== Protein SCAI (Scai) in Rattus norvegicus [F1M3P6] ==

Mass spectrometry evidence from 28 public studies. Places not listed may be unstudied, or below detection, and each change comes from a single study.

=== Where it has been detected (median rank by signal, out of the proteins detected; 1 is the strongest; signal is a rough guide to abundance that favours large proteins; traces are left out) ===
- frontal cortex; #650 of 5800 (2 studies, 580 to 710)
- neocortex; #950 of 3300 (1 study)
- cerebellum molecular layer; #1200 of 5100 (1 study)
- hippocampus; #1200 of 4800 (7 studies, 750 to 2200)
- nucleus accumbens; #1500 of 5900 (2 studies, 1000 to 2000)
- medial amygdala; #1300 of 4500 (1 study)
- cerebral cortex; #1300 of 3900 (1 study)
- spinal cord; #1900 of 6700 (2 studies, 550 to 3200)
- medial prefrontal cortex; #1600 of 4500 (1 study)
- neurointermediate lobe of pituitary; #2200 of 7400 (2 studies, 2000 to 2300)
- cortical neurons; #1800 of 4700 (1 study)
- brain; #1900 of 3900 (3 studies, 1000 to 2200)
- cerebellar white matter; #2200 of 4900 (1 study)
- right atrium; #3300 of 5700 (1 study)
- INS-1E cells; #4600 of 10000 (1 study)
- Sertoli cells; #3100 of 4400 (1 study)
- left atrium; #3500 of 5600 (1 study)
- heart; #4500 of 6700 (1 study)

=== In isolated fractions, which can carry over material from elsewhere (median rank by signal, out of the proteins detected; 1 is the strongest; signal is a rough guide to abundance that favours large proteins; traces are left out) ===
- frontal cortex, synaptosomes; #720 of 6700 (1 study)
- hippocampus, synaptoneurosomes; #720 of 3800 (1 study)
- INS-1E cells, nucleus; #1200 of 9300 (1 study)

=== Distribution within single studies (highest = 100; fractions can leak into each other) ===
- fractions of INS-1E cells: nucleus 100, whole 9, cytoplasm 5, membranes 4

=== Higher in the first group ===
- 3 days of differentiation vs undifferentiated myoblasts — membrane-enriched fraction of rat L6 myoblast cell line differentiated into myotubes — 1.5× (n=3)
- 7-day myotubes vs undifferentiated myoblasts — membrane-enriched fraction of rat L6 myoblast cell line differentiated into myotubes — 2.2× (n=3)

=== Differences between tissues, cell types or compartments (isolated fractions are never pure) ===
- synaptic vesicle fraction vs synaptosome fraction — Rattus norvegicus brain — 5.7× lower (n=3)
- cytoplasm vs total lysate — Rattus norvegicus INS-1E cells — 2.5× lower (n=3)
- membrane fraction vs total lysate — Rattus norvegicus INS-1E cells — 2.7× lower (n=3)
- nucleus vs total lysate — Rattus norvegicus INS-1E cells — 10× higher (n=3)